# SAUSA300_1208, Uncharacterized protein, Staphylococcus aureus

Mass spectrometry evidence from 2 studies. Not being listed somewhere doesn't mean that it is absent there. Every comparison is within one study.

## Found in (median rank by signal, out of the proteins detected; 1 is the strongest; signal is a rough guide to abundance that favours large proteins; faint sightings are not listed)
• cultured cells | no. 1100 of 1900 (2 studies, 1000 to 1100)

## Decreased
• 6 µM L15 (5 h) vs DMSO — Staphylococcus aureus USA300 Lac (JE2) cells — 1.8× (n=4)
• 6 h vs 3 h of growth — cells of Staphylococcus aureus USA300 LAC grown in TSB — 1.6× (n=4)
• 16 h vs 3 h of growth — cells of Staphylococcus aureus USA300 LAC grown in TSB — 3× (n=4)